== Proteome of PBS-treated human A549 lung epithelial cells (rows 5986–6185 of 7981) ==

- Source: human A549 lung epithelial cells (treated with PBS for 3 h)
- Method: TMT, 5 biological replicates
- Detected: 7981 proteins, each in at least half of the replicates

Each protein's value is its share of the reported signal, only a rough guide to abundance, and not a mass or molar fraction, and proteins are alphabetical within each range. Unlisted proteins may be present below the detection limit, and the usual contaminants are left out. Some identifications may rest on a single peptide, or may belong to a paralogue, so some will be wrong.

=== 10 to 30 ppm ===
- A1L188
- A3KMP8
- A4D291
- A4FU35
- A6NFP1
- A6NK10
- A6NLV8
- A8K0C7
- A8MZL1
- Phosphatidylserine lipase ABHD16A (ABHD16A)
- Tyrosine-protein kinase ABL1 (ABL1)
- BRCA1-A complex subunit Abraxas 1 (ABRAXAS1)
- Acylphosphatase-2 (ACYP2)
- Adhesion G-protein coupled receptor G2 (ADGRG2)
- Type-1 angiotensin II receptor-associated protein (AGTRAP)
- Protein angel homolog 1 (ANGEL1)
- Ankyrin-3 (ANK3)
- Ankyrin repeat domain-containing protein 11 (ANKRD11)
- Ankyrin repeat domain-containing protein 40 (ANKRD40)
- AP-1 complex subunit sigma-2 (AP1S2)
- AP-4 complex subunit sigma-1 (AP4S1)
- 5-azacytidine-induced protein 2 (AZI2)
- B2R646
- B3KN14
- B3KX71
- B6EDE0
- BAR/IMD domain-containing adapter protein 2-like 2 (BAIAP2L2)
- B-cell CLL/lymphoma 7 protein family member A (BCL7A)
- BPI fold-containing family B member 1 (BPIFB1)
- Glycoprotein-N-acetylgalactosamine 3-beta-galactosyltransferase 1 (C1GALT1)
- Caspase-2 (CASP2)
- CASP8-associated protein 2 (CASP8AP2)
- Coiled-coil domain-containing protein 71 (CCDC71)
- Coiled-coil domain-containing protein 9B (CCDC9B)
- CD81 antigen (CD81)
- Cdc42 effector protein 2 (CDC42EP2)
- CCAAT/enhancer-binding protein alpha (CEBPA)
- CCAAT/enhancer-binding protein gamma (CEBPG)
- Centromere protein X (CENPX)
- Metal transporter CNNM3 (CNNM3)
- Coordinator of PRMT5 and differentiation stimulator (COPRS)
- Cyclic AMP-responsive element-binding protein 1 (CREB1)
- CBP80/20-dependent translation initiation factor (CTIF)
- Fractalkine (CX3CL1)
- CXXC-type zinc finger protein 5 (CXXC5)
- D3DR76
- Dapper homolog 2 (DACT2)
- Diacylglycerol lipase-beta (DAGLB)
- DENN domain-containing protein 5B (DENND5B)
- DEP domain-containing protein 1B (DEPDC1B)
- DnaJ homolog subfamily C member 16 (DNAJC16)
- Ribonuclease 3 (DROSHA)
- Dystrobrevin alpha (DTNA)
- Transcription factor E2F3 (E2F3)
- ELL-associated factor 1 (EAF1)
- Transcription elongation factor 1 homolog (ELOF1)
- Very long chain fatty acid elongase 1 (ELOVL1)
- Endoplasmic reticulum-Golgi intermediate compartment protein 2 (ERGIC2)
- Ena/VASP-like protein (EVL)
- Protein phosphatase EYA3 (EYA3)
- Protein FAM234B (FAM234B)
- Fanconi anemia group D2 protein (FANCD2)
- F-box/LRR-repeat protein 6 (FBXL6)
- F-box only protein 44 (FBXO44)
- Protein FosB (FOSB)
- Folylpolyglutamate synthase, mitochondrial (FPGS)
- Galactose-1-phosphate uridylyltransferase (GALT)
- GPN-loop GTPase 3 (GPN3)
- Histone H2A type 2-B (H2AC21)
- Haloacid dehalogenase-like hydrolase domain-containing protein 3 (HDHD3)
- DNA helicase B (HELB)
- Transcription factor HES-1 (HES1)
- SWI/SNF-related matrix-associated actin-dependent regulator of chromatin subfamily E member 1-related (HMG20B)
- Homer protein homolog 2 (HOMER2)
- Homeobox protein Hox-C8 (HOXC8)
- 4-hydroxyphenylpyruvate dioxygenase (HPD)
- Homologous recombination OB-fold protein (HROB)
- hsa:11244
- hsa:22926
- hsa:5598
- 3-keto-steroid reductase/17-beta-hydroxysteroid dehydrogenase 7 (HSD17B7)
- IQ motif and SEC7 domain-containing protein 1 (IQSEC1)
- Tyrosine-protein kinase JAK3 (JAK3)
- KN motif and ankyrin repeat domain-containing protein 1 (KANK1)
- KAT8 regulatory NSL complex subunit 3 (KANSL3)
- ER lumen protein-retaining receptor 1 (KDELR1)
- 3-ketodihydrosphingosine reductase (KDSR)
- Kelch-like ECH-associated protein 1 (KEAP1)
- Protein TALPID3 (KIAA0586)
- Uncharacterized protein KIAA0930 (KIAA0930)
- Kelch-like protein 4 (KLHL4)
- La-related protein 1B (LARP1B)
- Protein LIAT1 (LIAT1)
- LIX1-like protein (LIX1L)
- Phosphatidate phosphatase LPIN2 (LPIN2)
- Protein LRATD2 (LRATD2)
- Volume-regulated anion channel subunit LRRC8A (LRRC8A)
- Tumor necrosis factor receptor superfamily member 3 (LTBR)
- LysM and putative peptidoglycan-binding domain-containing protein 3 (LYSMD3)
- Mediator of RNA polymerase II transcription subunit 13-like (MED13L)
- Mediator of RNA polymerase II transcription subunit 7 (MED7)
- tRNA N(3)-cytidine methyltransferase METTL2B (METTL2B)
- rRNA N(6)-adenosine-methyltransferase METTL5 (METTL5)
- Methylated-DNA--protein-cysteine methyltransferase (MGMT)
- Misshapen-like kinase 1 (MINK1)
- rRNA methyltransferase 2, mitochondrial (MRM2)
- Mitochondrial carrier homolog 1 (MTCH1)
- Myelin regulatory factor (MYRF)
- NAD kinase (NADK)
- Arylamine N-acetyltransferase 1 (NAT1)
- Next to BRCA1 gene 1 protein (NBR1)
- NCK-interacting protein with SH3 domain (NCKIPSD)
- Nectin-3 (NECTIN3)
- Nuclear factor of activated T-cells, cytoplasmic 1 (NFATC1)
- NHS-like protein 2 (NHSL2)
- Normal mucosa of esophagus-specific gene 1 protein (NMES1)
- NT-3 growth factor receptor (NTRK3)
- Diphosphoinositol polyphosphate phosphohydrolase 3-beta (NUDT11)
- Metalloendopeptidase OMA1, mitochondrial (OMA1)
- ORM1-like protein 2 (ORMDL2)
- tRNA N6-adenosine threonylcarbamoyltransferase, mitochondrial (OSGEPL1)
- Prolyl 3-hydroxylase 3 (P3H3)
- PABIR family member 2 (PABIR2)
- Peptidyl-glycine alpha-amidating monooxygenase (PAM)
- Polycomb group RING finger protein 5 (PCGF5)
- Programmed cell death protein 7 (PDCD7)
- Protein PIMREG (PIMREG)
- Urokinase-type plasminogen activator (PLAU)
- Pleckstrin homology domain-containing family F member 2 (PLEKHF2)
- Serine/threonine-protein phosphatase 4 regulatory subunit 3B (PPP4R3B)
- 5'-AMP-activated protein kinase subunit beta-2 (PRKAB2)
- Protein arginine N-methyltransferase 9 (PRMT9)
- Proline-rich protein 14 (PRR14)
- Proline-rich protein 3 (PRR3)
- Proteasome assembly chaperone 3 (PSMG3)
- Phosphatidylserine synthase 2 (PTDSS2)
- Ras-related protein Rab-11A (RAB11A)
- Ras-related protein Rab-39B (RAB39B)
- Ras-related protein Rab-44 (RAB44)
- Probable RNA-binding protein 18 (RBM18)
- Reticulophagy regulator 3 (RETREG3)
- Required for excision 1-B domain-containing protein (REX1BD)
- RAB6A-GEF complex partner protein 2 (RGP1)
- E3 ubiquitin-protein ligase RLIM (RLIM)
- RNA polymerase II-associated protein 1 (RPAP1)
- Histone deacetylase complex subunit SAP30L (SAP30L)
- Sodium channel and clathrin linker 1 (SCLT1)
- Selenocysteine insertion sequence-binding protein 2 (SECISBP2)
- Selenoprotein F (SELENOF)
- SH3 domain-binding glutamic acid-rich-like protein 2 (SH3BGRL2)
- E3 ubiquitin-protein ligase SH3RF2 (SH3RF2)
- SH3 and multiple ankyrin repeat domains protein 2 (SHANK2)
- E3 ubiquitin-protein ligase SIAH1 (SIAH1)
- Proton-coupled zinc antiporter SLC30A9, mitochondrial (SLC30A9)
- Synaptosomal-associated protein 25 (SNAP25)
- Sorting nexin-4 (SNX4)
- Sorting nexin-7 (SNX7)
- Protein spinster homolog 1 (SPNS1)
- Protein sprouty homolog 4 (SPRY4)
- SPRY domain-containing SOCS box protein 1 (SPSB1)
- Translocon-associated protein subunit gamma (SSR3)
- Cohesin subunit SA-1 (STAG1)
- Serine/threonine-protein kinase 17B (STK17B)
- Histone-lysine N-methyltransferase SUV39H2 (SUV39H2)
- Protein TANC1 (TANC1)
- TBC1 domain family member 2B (TBC1D2B)
- Tectonic-3 (TCTN3)
- Testis-expressed protein 2 (TEX2)
- U6 snRNA (guanine-N(2))-methyltransferase THUMPD2 (THUMPD2)
- TRAF-interacting protein with FHA domain-containing protein A (TIFA)
- TLE family member 5 (TLE5)
- Trimethyllysine dioxygenase, mitochondrial (TMLHE)
- Tumor necrosis factor alpha-induced protein 8 (TNFAIP8)
- Tumor necrosis factor receptor superfamily member 10D (TNFRSF10D)
- E3 ubiquitin-protein ligase Topors (TOPORS)
- Trafficking protein particle complex subunit 5 (TRAPPC5)
- E3 ubiquitin-protein ligase TRIM38 (TRIM38)
- Peroxisomal leader peptide-processing protease (TYSND1)
- UBA-like domain-containing protein 1 (UBALD1)
- Ubiquitin-conjugating enzyme E2 D2 (UBE2D2)
- Ubiquitin-conjugating enzyme E2 E2 (UBE2E2)
- Cytochrome b-c1 complex subunit 9 (UQCR10)
- Vesicle transport protein USE1 (USE1)
- Ubiquitin carboxyl-terminal hydrolase 37 (USP37)
- Guanine nucleotide exchange factor VAV2 (VAV2)
- Syndetin (VPS50)
- V-type immunoglobulin domain-containing suppressor of T-cell activation (VSIR)
- WD repeat-containing protein 13 (WDR13)
- WD repeat-containing protein 41 (WDR41)
- WD repeat domain phosphoinositide-interacting protein 4 (WDR45)
- Protein WWC2 (WWC2)
- Zinc finger matrin-type protein 5 (ZMAT5)
- Zinc finger MYM-type protein 1 (ZMYM1)
- Zinc finger protein 114 (ZNF114)
- Zinc finger protein 18 (ZNF18)
- Zinc finger protein 646 (ZNF646)
- Zinc finger protein 703 (ZNF703)
- Zinc finger protein 714 (ZNF714)
- Zinc finger protein 8 (ZNF8)
- Zinc finger SWIM domain-containing protein 8 (ZSWIM8)